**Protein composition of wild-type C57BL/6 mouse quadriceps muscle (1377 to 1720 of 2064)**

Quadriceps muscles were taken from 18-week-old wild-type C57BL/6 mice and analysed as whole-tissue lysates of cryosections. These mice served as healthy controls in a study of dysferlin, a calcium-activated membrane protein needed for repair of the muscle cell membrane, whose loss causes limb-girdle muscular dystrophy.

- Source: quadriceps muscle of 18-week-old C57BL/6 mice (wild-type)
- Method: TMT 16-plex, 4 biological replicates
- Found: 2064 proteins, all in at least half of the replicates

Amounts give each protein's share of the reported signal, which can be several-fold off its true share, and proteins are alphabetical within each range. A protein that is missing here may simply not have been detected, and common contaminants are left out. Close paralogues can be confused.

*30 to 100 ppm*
- Abcf1 (ATP-binding cassette sub-family F member 1) [Q6P542]
- Acly (ATP-citrate synthase) [Q91V92]
- Aldh5a1 (Succinate-semialdehyde dehydrogenase, mitochondrial) [Q8BWF0]
- Anp32a/Anp32c (Acidic leucine-rich nuclear phosphoprotein 32 family member A) [O35381]
- Ap2a2 (AP-2 complex subunit alpha-2) [P17427]
- Arpc3 (Actin-related protein 2/3 complex subunit 3) [Q9JM76]
- Arpp19 (cAMP-regulated phosphoprotein 19) [P56212]
- Atg3 (Ubiquitin-like-conjugating enzyme ATG3) [Q9CPX6]
- Atp5mj (ATP synthase F(0) complex subunit j, mitochondrial) [P56379]
- Atp6v1b2/Atp6v1b1 (V-type proton ATPase subunit B, brain isoform) [P62814]
- Atp6v1e1/Atp6v1e2 (V-type proton ATPase subunit E 1) [P50518]
- Bckdk (Branched-chain alpha-ketoacid dehydrogenase kinase) [O55028]
- Blvrb (Flavin reductase (NADPH)) [Q923D2]
- Bpnt2 (Golgi-resident adenosine 3',5'-bisphosphate 3'-phosphatase) [Q80V26]
- Bst2 (Bone marrow stromal antigen 2) [Q8R2Q8]
- Cacng1 (Voltage-dependent calcium channel gamma-1 subunit) [O70578]
- Cand1 (Cullin-associated NEDD8-dissociated protein 1) [Q6ZQ38]
- Cav3 (Caveolin-3) [P51637]
- Cavin3 (Caveolae-associated protein 3) [Q91VJ2]
- Cnpy2 (Protein canopy homolog 2) [Q9QXT0]
- Col11a2 (Collagen alpha-2(XI) chain) [Q64739]
- Col15a1 (Collagen alpha-1(XV) chain) [O35206]
- Copb2 (Coatomer subunit beta') [O55029]
- Copg1 (Coatomer subunit gamma-1) [Q9QZE5]
- Cops6 (COP9 signalosome complex subunit 6) [O88545]
- Cops7a (COP9 signalosome complex subunit 7a) [Q9CZ04]
- Coq7 (NADPH-dependent 3-demethoxyubiquinone 3-hydroxylase, mitochondrial) [P97478]
- Crot (Peroxisomal carnitine O-octanoyltransferase) [Q9DC50]
- Dctn3 (Dynactin subunit 3) [Q9Z0Y1]
- Dffa (DNA fragmentation factor subunit alpha) [O54786]
- Dglucy (D-glutamate cyclase, mitochondrial) [Q8BH86]
- Dnah9 (Dynein, axonemal, heavy chain 9) [B1AR51]
- Dnajc3 (DnaJ homolog subfamily C member 3) [Q91YW3]
- Dpp9 (Dipeptidyl peptidase 9) [Q8BVG4]
- Dst (Dystonin) [Q91ZU6]
- Eea1 (Early endosome antigen 1) [Q8BL66]
- Eif3e (Eukaryotic translation initiation factor 3 subunit E) [P60229]
- Eif3i (Eukaryotic translation initiation factor 3 subunit I) [Q9QZD9]
- Eif3k (Eukaryotic translation initiation factor 3 subunit K) [Q9DBZ5]
- Eif4a3 (Eukaryotic initiation factor 4A-III) [Q91VC3]
- Epb41 (Protein 4.1) [P48193]
- Ephx1 (Epoxide hydrolase 1) [Q9D379]
- Epm2a (Laforin) [Q9WUA5]
- Fabp5 (Fatty acid-binding protein 5) [Q05816]
- Fahd1 (Oxaloacetate tautomerase FAHD1, mitochondrial) [Q8R0F8]
- Fahd2a (Oxaloacetate tautomerase Fahd2a, mitochondrial) [Q3TC72]
- Gclm (Glutamate--cysteine ligase regulatory subunit) [O09172]
- Gmfb (Glia maturation factor beta) [Q9CQI3]
- Gmps (GMP synthase [glutamine-hydrolyzing]) [Q3THK7]
- Gnai2/Gnat1/Gnat3/… (Guanine nucleotide-binding protein G(i) subunit alpha-2) [P08752]
- H6pd (GDH/6PGL endoplasmic bifunctional protein) [Q8CFX1]
- Hif1an (Hypoxia-inducible factor 1-alpha inhibitor) [Q8BLR9]
- Hmga1 (High mobility group protein HMG-I/HMG-Y) [P17095]
- Hmgb2 (High mobility group protein B2) [P30681]
- Hnrnpdl (Heterogeneous nuclear ribonucleoprotein D-like) [Q9Z130]
- Htra2 (Serine protease HTRA2, mitochondrial) [Q9JIY5]
- Iba57 (Iron-sulfur cluster assembly factor IBA57, mitochondrial) [Q8CAK1]
- Ilf3 (Interleukin enhancer-binding factor 3) [Q9Z1X4]
- Inmt (Indolethylamine N-methyltransferase) [P40936]
- Inppl1 (Phosphatidylinositol 3,4,5-trisphosphate 5-phosphatase 2) [Q6P549]
- Iqgap1 (Ras GTPase-activating-like protein IQGAP1) [Q9JKF1]
- Isoc1 (Isochorismatase domain-containing protein 1) [Q91V64]
- Itga7 (Integrin alpha-7) [Q61738]
- Itih2 (Inter-alpha-trypsin inhibitor heavy chain H2) [Q61703]
- Lama5 (Laminin subunit alpha-5) [Q61001]
- Lancl1 (Glutathione S-transferase LANCL1) [O89112]
- Lasp1 (LIM and SH3 domain protein 1) [Q61792]
- Lemd2 (LEM domain-containing protein 2) [Q6DVA0]
- Lhpp (Phospholysine phosphohistidine inorganic pyrophosphate phosphatase) [Q9D7I5]
- Lmo7 (LIM domain only 7) [E9PYF4]
- Lrrc59 (Leucine-rich repeat-containing protein 59) [Q922Q8]
- Magohb/Magoh (Protein mago nashi homolog 2) [Q9CQL1]
- Manf (Mesencephalic astrocyte-derived neurotrophic factor) [Q9CXI5]
- Map2k2 (Dual specificity mitogen-activated protein kinase kinase 2) [Q63932]
- Matr3 (Matrin-3) [Q8K310]
- Mdp1 (Magnesium-dependent phosphatase 1) [Q9D967]
- Mettl21c (Protein-lysine methyltransferase METTL21C) [Q8BLU2]
- Mlip (Muscular LMNA-interacting protein) [Q5FW52]
- Mpc1 (Mitochondrial pyruvate carrier 1) [P63030]
- Mrps22 (Small ribosomal subunit protein mS22) [Q9CXW2]
- Myl9 (Myosin regulatory light polypeptide 9) [Q9CQ19]
- Nae1 (NEDD8-activating enzyme E1 regulatory subunit) [Q8VBW6]
- Nceh1 (Neutral cholesterol ester hydrolase 1) [Q8BLF1]
- Nefh (Neurofilament heavy polypeptide) [P19246]
- Nes (Nestin) [Q6P5H2]
- Nherf2 (Na(+)/H(+) exchange regulatory cofactor NHE-RF2) [Q9JHL1]
- Nlrx1 (NLR family member X1) [Q3TL44]
- Nudt2 (Bis(5'-nucleosyl)-tetraphosphatase [asymmetrical]) [P56380]
- Ostf1 (Osteoclast-stimulating factor 1) [Q62422]
- Pacsin2 (Protein kinase C and casein kinase substrate in neurons protein 2) [Q9WVE8]
- Pakap (PALM2-AKAP2 fusion protein) [O54931]
- Palld (Palladin) [Q9ET54]
- Pcyt2 (Ethanolamine-phosphate cytidylyltransferase) [Q922E4]
- Pdcd10 (Programmed cell death protein 10) [Q8VE70]
- Pfdn1 (Prefoldin subunit 1) [Q9CWM4]
- Pfdn2 (Prefoldin subunit 2) [O70591]
- Pfdn6 (Prefoldin subunit 6) [Q03958]
- Pgm2 [A2CEK3]
- Phospho1 (Phosphoethanolamine/phosphocholine phosphatase) [Q8R2H9]
- Plin1 (Perilipin-1) [Q8CGN5]
- Pls3 (Plastin-3) [Q99K51]
- Pmpcb (Mitochondrial-processing peptidase subunit beta) [Q9CXT8]
- Pon2 (Serum paraoxonase/arylesterase 2) [Q62086]
- Popdc1 (Popeye domain-containing protein 1) [Q9ES83]
- Ppp1cc (Serine/threonine-protein phosphatase PP1-gamma catalytic subunit) [P63087]
- Prkca (Protein kinase C alpha type) [P20444]
- Prmt1 (Protein arginine N-methyltransferase 1) [Q9JIF0]
- Prxl2a (Peroxiredoxin-like 2A) [Q9CYH2]
- Psmb1 (Proteasome subunit beta type-1) [O09061]
- Psmd5 (26S proteasome non-ATPase regulatory subunit 5) [Q8BJY1]
- Pter (N-acetyltaurine hydrolase) [Q60866]
- Ptges2 (Prostaglandin E synthase 2) [Q8BWM0]
- Ptpa (Serine/threonine-protein phosphatase 2A activator) [P58389]
- Rabggtb (Geranylgeranyl transferase type-2 subunit beta) [P53612]
- Ranbp1 (Ran-specific GTPase-activating protein) [P34022]
- Rbm24/Rbm38 (RNA-binding protein 24) [D3Z4I3]
- Rbmxl1/Rbmx (RNA binding motif protein, X-linked-like-1) [Q91VM5]
- Rnf114 (E3 ubiquitin-protein ligase RNF114) [Q9ET26]
- Rock2 (Rho-associated protein kinase 2) [P70336]
- Rps27l/Rps27 (Small ribosomal subunit protein eS27-like) [Q6ZWY3]
- Rps29 (Small ribosomal subunit protein uS14) [P62274]
- RtcA (RNA 3'-terminal phosphate cyclase) [Q9D7H3]
- Scrn2 (Secernin-2) [Q8VCA8]
- Sec13 (Protein SEC13 homolog) [Q9D1M0]
- Set (Protein SET) [Q9EQU5]
- Sfpq (Splicing factor, proline- and glutamine-rich) [Q8VIJ6]
- Sgcg (Gamma-sarcoglycan) [P82348]
- Sirt2 (NAD-dependent protein deacetylase sirtuin-2) [Q8VDQ8]
- Slc39a7 (Zinc transporter SLC39A7) [Q31125]
- Smtnl1 (Smoothelin-like protein 1) [Q99LM3]
- Snap23 (Synaptosomal-associated protein 23) [O09044]
- Snx2 (Sorting nexin-2) [Q9CWK8]
- Spag7 (Sperm-associated antigen 7) [Q7TNE3]
- Spryd4 (SPRY domain-containing protein 4) [Q91WK1]
- Stk38 (Serine/threonine-protein kinase 38) [Q91VJ4]
- Svs5 (Seminal vesicle secretory protein 5) [P30933]
- Tbca (Tubulin-specific chaperone A) [P48428]
- Tbrg4 (FAST kinase domain-containing protein 4) [Q91YM4]
- Timm13 (Mitochondrial import inner membrane translocase subunit Tim13) [P62075]
- Timm50 (Mitochondrial import inner membrane translocase subunit TIM50) [Q9D880]
- Tmpo (Lamina-associated polypeptide 2, isoforms beta/delta/epsilon/gamma) [Q61029]
- Ttll12 (Tubulin--tyrosine ligase-like protein 12) [Q3UDE2]
- Txndc5 (Thioredoxin domain-containing protein 5) [Q91W90]
- Ubap2 (Ubiquitin-associated protein 2) [Q91VX2]
- Uchl1 (Ubiquitin carboxyl-terminal hydrolase isozyme L1) [Q9R0P9]
- Uqcc3 (Ubiquinol-cytochrome-c reductase complex assembly factor 3) [Q8K2T4]
- Usp4 (Ubiquitin carboxyl-terminal hydrolase 4) [P35123]
- Usp7 (Ubiquitin carboxyl-terminal hydrolase 7) [Q6A4J8]
- Ybx1 (Y-box-binding protein 1) [P62960]
- Zc3h15 (Zinc finger CCCH domain-containing protein 15) [Q3TIV5]
- Zfhx3/Zfhx4 (Zinc finger homeobox protein 3) [Q61329]
- Zyx (Zyxin) [Q62523]

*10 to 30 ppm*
- Acot9/Acot10 (Acyl-coenzyme A thioesterase 9, mitochondrial) [Q9R0X4]
- Acss1 (Acetyl-coenzyme A synthetase 2-like, mitochondrial) [Q99NB1]
- Actr1b (Beta-centractin) [Q8R5C5]
- Akap1 (A-kinase anchor protein 1, mitochondrial) [O08715]
- Akr1e2 (1,5-anhydro-D-fructose reductase) [Q9DCT1]
- Alyref/Alyref2 (THO complex subunit 4) [O08583]
- Anpep (Aminopeptidase N) [P97449]
- Aoc1l3 (Amine oxidase) [Q6WIZ7]
- Aoc3/Aoc2 (Amine oxidase [copper-containing] 3) [O70423]
- Apoa2 (Apolipoprotein A-II) [P09813]
- Apoe (Apolipoprotein E) [P08226]
- Arfgap2 (ADP-ribosylation factor GTPase-activating protein 2) [Q99K28]
- Arpc5 (Actin-related protein 2/3 complex subunit 5) [Q9CPW4]
- Art1 (GPI-linked NAD(P)(+)--arginine ADP-ribosyltransferase 1) [Q60935]
- Atp5if1 (ATPase inhibitor, mitochondrial) [O35143]
- Bag2 (BAG family molecular chaperone regulator 2) [Q91YN9]
- Bckdhb (2-oxoisovalerate dehydrogenase subunit beta, mitochondrial) [Q6P3A8]
- Bltp2 (Bridge-like lipid transfer protein family member 2) [Q5SYL3]
- Bnip1 (Vesicle transport protein SEC20) [Q6QD59]
- Bola1 (BolA-like protein 1) [Q9D8S9]
- Ca1 (Carbonic anhydrase 1) [P13634]
- Cacybp (Calcyclin-binding protein) [Q9CXW3]
- Camk1/Camk1d (Calcium/calmodulin-dependent protein kinase type 1) [Q91YS8]
- Cap1 (Adenylyl cyclase-associated protein 1) [P40124]
- Carm1 (Histone-arginine methyltransferase CARM1) [Q9WVG6]
- Ccdc110 (Coiled-coil domain-containing protein 110) [Q3V125]
- Ccdc91 (Coiled-coil domain-containing protein 91) [Q9D8L5]
- Cdipt (CDP-diacylglycerol--inositol 3-phosphatidyltransferase) [Q8VDP6]
- Cds2 (Phosphatidate cytidylyltransferase 2) [Q99L43]
- Cenpe (Centromere-associated protein E) [Q6RT24]
- Cep290 (Centrosomal protein of 290 kDa) [Q6A078]
- Cisd3 (CDGSH iron-sulfur domain-containing protein 3, mitochondrial) [B1AR13]
- Ckap4 (Cytoskeleton-associated protein 4) [Q8BMK4]
- Clic1 (Chloride intracellular channel protein 1) [Q9Z1Q5]
- Clta (Clathrin light chain A) [O08585]
- Col5a3 (Collagen type V alpha 3 chain) [Q9JLI2]
- Cox17 (Cytochrome c oxidase copper chaperone) [P56394]
- Cox7b (Cytochrome c oxidase subunit 7B, mitochondrial) [P56393]
- Cpne3 (Copine-3) [Q8BT60]
- Crk (Adapter molecule crk) [Q64010]
- Csnk1a1 (Casein kinase I isoform alpha) [Q8BK63]
- Ctnna1 (Catenin alpha-1) [P26231]
- Ctsl (Procathepsin L) [P06797]
- Cyb5b (Cytochrome b5 type B) [Q9CQX2]
- Ddx39b/Ddx39a (Spliceosome RNA helicase Ddx39b) [Q9Z1N5]
- Derl1 (Derlin-1) [Q99J56]
- Dlg1 (Disks large homolog 1) [Q811D0]
- Dmac1 (Distal membrane-arm assembly complex protein 1) [Q9CQ00]
- Dnajb6 (DnaJ homolog subfamily B member 6) [O54946]
- Dstn (Destrin) [Q9R0P5]
- Eif3d (Eukaryotic translation initiation factor 3 subunit D) [O70194]
- Eif3f (Eukaryotic translation initiation factor 3 subunit F) [Q9DCH4]
- Eif3h (Eukaryotic translation initiation factor 3 subunit H) [Q91WK2]
- Eif3m (Eukaryotic translation initiation factor 3 subunit M) [Q99JX4]
- Eif5b (Eukaryotic translation initiation factor 5B) [Q05D44]
- Eif6 (Eukaryotic translation initiation factor 6) [O55135]
- Emd (Emerin) [O08579]
- Endog (Endonuclease G, mitochondrial) [O08600]
- Entpd1 (Ectonucleoside triphosphate diphosphohydrolase 1) [P55772]
- Fkbp9 (Peptidyl-prolyl cis-trans isomerase FKBP9) [Q9Z247]
- Flot2 (Flotillin-2) [Q60634]
- Fmo1 (Flavin-containing monooxygenase 1) [P50285]
- Fus (RNA-binding protein FUS) [P56959]
- Gadd45gip1 (Large ribosomal subunit protein mL64) [Q9CR59]
- Gda (Guanine deaminase) [Q9R111]
- Ghitm (Growth hormone-inducible transmembrane protein) [Q91VC9]
- Glrx2 (Glutaredoxin-2, mitochondrial) [Q923X4]
- Gnpat (Dihydroxyacetone phosphate acyltransferase) [P98192]
- Gorasp2 (Golgi reassembly-stacking protein 2) [Q99JX3]
- Gpt (Alanine aminotransferase 1) [Q8QZR5]
- Gss (Glutathione synthetase) [P51855]
- Hccs (Holocytochrome c-type synthase) [P53702]
- Hdhd2 (Haloacid dehalogenase-like hydrolase domain-containing protein 2) [Q3UGR5]
- Hgs (Hepatocyte growth factor-regulated tyrosine kinase substrate) [Q99LI8]
- Hint3 (Adenosine 5'-monophosphoramidase HINT3) [Q9CPS6]
- Hk1 (Hexokinase-1) [P17710]
- Hnrnpa1 (Heterogeneous nuclear ribonucleoprotein A1) [P49312]
- Hnrnpd (Heterogeneous nuclear ribonucleoprotein D0) [Q60668]
- Hnrnpf (Heterogeneous nuclear ribonucleoprotein F) [Q9Z2X1]
- Hnrnpul2 (Heterogeneous nuclear ribonucleoprotein U-like protein 2) [Q00PI9]
- Irgm1 (Immunity-related GTPase family M protein 1) [Q60766]
- Iscu (Iron-sulfur cluster assembly enzyme ISCU) [Q9D7P6]
- Isoc2a (Isochorismatase domain-containing protein 2A) [P85094]
- Kcnj11 (ATP-sensitive inward rectifier potassium channel 11) [Q61743]
- Kif1b (Kinesin-like protein KIF1B) [Q60575]
- Kpna4 (Importin subunit alpha-3) [O35343]
- Lactb2 (Endoribonuclease LACTB2) [Q99KR3]
- Lars2 (Probable leucine--tRNA ligase, mitochondrial) [Q8VDC0]
- Lcp1 (Plastin-2) [Q61233]
- Lgalsl (Galectin-related protein) [Q8VED9]
- Lims1 (LIM and senescent cell antigen-like-containing domain protein 1) [Q99JW4]
- Lrrc39 (Leucine-rich repeat-containing protein 39) [Q8BGI7]
- Lsm6 (U6 snRNA-associated Sm-like protein LSm6) [P62313]
- Lzic (Protein LZIC) [Q8K3C3]
- Map7d1 (MAP7 domain-containing protein 1) [A2AJI0]
- Mcee (Methylmalonyl-CoA epimerase, mitochondrial) [Q9D1I5]
- Mecr (Enoyl-[acyl-carrier-protein] reductase, mitochondrial) [Q9DCS3]
- Mfap5 (Microfibrillar-associated protein 5) [Q9QZJ6]
- Mkrn2 (E3 ubiquitin-protein ligase makorin-2) [Q9ERV1]
- Mrpl13 (Large ribosomal subunit protein uL13m) [Q9D1P0]
- Mrpl45 (Large ribosomal subunit protein mL45) [Q9D0Q7]
- Mrpl48 (Large ribosomal subunit protein mL48) [Q8JZS9]
- Mrps6 (Small ribosomal subunit protein bS6m) [P58064]
- Msrb3 (Methionine-R-sulfoxide reductase B3, mitochondrial) [Q8BU85]
- Mtm1 (Myotubularin) [Q9Z2C5]
- Mylk (Myosin light chain kinase, smooth muscle) [Q6PDN3]
- Myoc (Myocilin) [O70624]
- Naa50 (N-alpha-acetyltransferase 50) [Q6PGB6]
- Nadk2 (NAD kinase 2, mitochondrial) [Q8C5H8]
- Ndufaf4 (NADH dehydrogenase [ubiquinone] 1 alpha subcomplex assembly factor 4) [Q9D1H6]
- Ndufb2 (NADH dehydrogenase [ubiquinone] 1 beta subcomplex subunit 2, mitochondrial) [Q9CPU2]
- Ndufb3 (NADH dehydrogenase [ubiquinone] 1 beta subcomplex subunit 3) [Q9CQZ6]
- Nmt1 (Glycylpeptide N-tetradecanoyltransferase 1) [O70310]
- Nos1 (Nitric oxide synthase 1) [Q9Z0J4]
- Nudt9 (ADP-ribose pyrophosphatase, mitochondrial) [Q8BVU5]
- Ogt (UDP-N-acetylglucosamine--peptide N-acetylglucosaminyltransferase 110 kDa subunit) [Q8CGY8]
- Oxsm (3-oxoacyl-[acyl-carrier-protein] synthase, mitochondrial) [Q9D404]
- Pcyox1 (Prenylcysteine oxidase 1) [Q9CQF9]
- Pdcl3 (Phosducin-like protein 3) [Q8BVF2]
- Pepd (Xaa-Pro dipeptidase) [Q11136]
- Pgam1 (Phosphoglycerate mutase 1) [Q9DBJ1]
- Pgam5 (Serine/threonine-protein phosphatase PGAM5, mitochondrial) [Q8BX10]
- Pgm5 (Phosphoglucomutase-like protein 5) [Q8BZF8]
- Pin4 (Peptidyl-prolyl cis-trans isomerase NIMA-interacting 4) [Q9CWW6]
- Pitpnb (Phosphatidylinositol transfer protein beta isoform) [P53811]
- Plcl2 (Inactive phospholipase C-like protein 2) [Q8K394]
- Pnpo (Pyridoxine-5'-phosphate oxidase) [Q91XF0]
- Postn (Periostin) [Q62009]
- Ppm1b (Protein phosphatase 1B) [P36993]
- Ppme1 (Protein phosphatase methylesterase 1) [Q8BVQ5]
- Ppp1ca (Serine/threonine-protein phosphatase PP1-alpha catalytic subunit) [P62137]
- Ppp1r1a (Protein phosphatase 1 regulatory subunit 1A) [Q9ERT9]
- Ppp2r5a (Serine/threonine-protein phosphatase 2A 56 kDa regulatory subunit alpha isoform) [Q6PD03]
- Ppt1 (Palmitoyl-protein thioesterase 1) [O88531]
- Pptc7 (Protein phosphatase PTC7 homolog) [Q6NVE9]
- Prob1 (Proline rich basic protein 1) [A0A087WR45]
- Prorsd1 (Prolyl-tRNA synthetase associated domain-containing protein 1) [Q9D820]
- Prrc1 (Protein PRRC1) [Q3UPH1]
- QNG1 (Queuosine 5'-phosphate N-glycosylase/hydrolase) [G3X8U3]
- Rbm3 (RNA-binding protein 3) [O89086]
- Rdh14 (Retinol dehydrogenase 14) [Q9ERI6]
- Rida (2-iminobutanoate/2-iminopropanoate deaminase) [P52760]
- Rpia (Ribose-5-phosphate isomerase) [P47968]
- Rpl3 (Large ribosomal subunit protein uL3) [P27659]
- Rps12 (Small ribosomal subunit protein eS12) [P63323]
- Rraga/Rragb (Ras-related GTP-binding protein A) [Q80X95]
- Rras2 (Ras-related protein R-Ras2) [P62071]
- Sec23a (Protein transport protein Sec23A) [Q01405]
- Sec61a2/Sec61a1 (Protein transport protein Sec61 subunit alpha isoform 2) [Q9JLR1]
- Sfxn3 (Sideroflexin-3) [Q91V61]
- Sh3bgrl3 (SH3 domain-binding glutamic acid-rich-like protein 3) [Q91VW3]
- Slc12a2 (Solute carrier family 12 member 2) [P55012]
- Slc25a42 (Mitochondrial coenzyme A transporter SLC25A42) [Q8R0Y8]
- Slc41a3 (Solute carrier family 41 member 3) [Q921R8]
- Sncg (Gamma-synuclein) [Q9Z0F7]
- Sqor (Sulfide:quinone oxidoreductase, mitochondrial) [Q9R112]
- Srp54 (Signal recognition particle subunit SRP54) [P14576]
- Stoml2 (Stomatin-like protein 2, mitochondrial) [Q99JB2]
- Strn3 (Striatin-3) [Q9ERG2]
- Stt3a (Dolichyl-diphosphooligosaccharide--protein glycosyltransferase subunit STT3A) [P46978]
- Stx4 (Syntaxin-4) [P70452]
- Sub1 (Activated RNA polymerase II transcriptional coactivator p15) [P11031]
- Surf4 (Surfeit locus protein 4) [Q64310]
- Svs3a (Seminal vesicle secretory protein 3A) [F2Z472]
- Sync (Syncoilin) [Q9EPM5]
- Syngr2 (Synaptogyrin-2) [O55101]
- Synj2bp (Synaptojanin-2-binding protein) [Q9D6K5]
- Tapt1 (Transmembrane anterior posterior transformation protein 1) [Q4VBD2]
- Tatdn1 (Deoxyribonuclease TATDN1) [Q6P8M1]
- Thnsl2 (Threonine synthase-like 2) [Q80W22]
- Timm21 (Mitochondrial import inner membrane translocase subunit Tim21) [Q8CCM6]
- Tiprl (TIP41-like protein) [Q8BH58]
- Tmed4 (Transmembrane emp24 domain-containing protein 4) [Q8R1V4]
- Tmed7 (Transmembrane emp24 domain-containing protein 7) [E9Q7G1]
- Tmem233 (Transmembrane protein 233) [D3Z1U7]
- Tmem43 (Transmembrane protein 43) [Q9DBS1]
- Tmx2 (Thioredoxin-related transmembrane protein 2) [Q9D710]
- Tmx3 (Protein disulfide-isomerase TMX3) [Q8BXZ1]
- Tmx4 (Thioredoxin-related transmembrane protein 4) [Q8C0L0]
- Tnnc1 (Troponin C, slow skeletal and cardiac muscles) [P19123]
- Tomm20 (Mitochondrial import receptor subunit TOM20 homolog) [Q9DCC8]
- Tomm34 (Mitochondrial import receptor subunit TOM34) [Q9CYG7]
- Tppp (Tubulin polymerization-promoting protein) [Q7TQD2]
- Trnt1 (CCA tRNA nucleotidyltransferase 1, mitochondrial) [Q8K1J6]
- Txnrd2 (Thioredoxin reductase 2, mitochondrial) [Q9JLT4]
- U2af2 (Splicing factor U2AF 65 kDa subunit) [P26369]
- Ubac1 (Ubiquitin-associated domain-containing protein 1) [Q8VDI7]
- Ubap2l (Ubiquitin-associated protein 2-like) [Q80X50]
- Ube2v1 (Ubiquitin-conjugating enzyme E2 variant 1) [Q9CZY3]
- Ucp3 (Putative mitochondrial transporter UCP3) [P56501]
- Vps26b (Vacuolar protein sorting-associated protein 26B) [Q8C0E2]
- Xpo1 (Exportin-1) [Q6P5F9]